## inaA, Protein InaA, Escherichia coli

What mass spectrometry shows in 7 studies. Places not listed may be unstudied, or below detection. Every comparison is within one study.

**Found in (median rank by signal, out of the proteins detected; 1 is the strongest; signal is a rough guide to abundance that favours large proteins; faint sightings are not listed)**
• cultured cells (Escherichia coli with Escherichia virus T7); #1300 of 2700 (1 study)
• cultured cells; #1100 of 1900 (4 studies, 400 to 1600)

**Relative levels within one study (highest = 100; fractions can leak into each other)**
• fractions of cultured cells: membrane vesicles, gradient fraction 4 100, membrane vesicles, gradient fraction 5 87, membrane vesicles, gradient fraction 3 77, membrane vesicles, gradient fraction 6 70, down to membrane vesicles 43

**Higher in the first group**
• Escherichia coli K-12 MG1655 cultures; lon E240K suppressor vs rnpA49 parent, both at 30 C: 3.1x (n=2)
• Escherichia coli K-12 MG1655 cultures; lon E240K suppressor vs rnpA49 parent, both at 40 C: 5.3x (n=2)
• Escherichia coli K-12 MG1655 cultures; 5x rnpA49 amplification vs rnpA49 parent, both at 40 C: 1.5x (n=2)

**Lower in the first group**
• Escherichia coli K-12 cultures grown in LB; carbon starvation (4 h in M9 salts without carbon) vs exponential growth in LB: quantified only in exponential (n=2)
• Escherichia coli K-12 MG1655 cultures; 5x rnpA49 amplification vs rnpA49 parent, both at 30 C: 1.3x (n=2)
• Escherichia coli BLR(DE3) cells grown in Luria Bertani broth; stationary phase (22 h) vs exponential phase (3 h): 9.9x (n=5)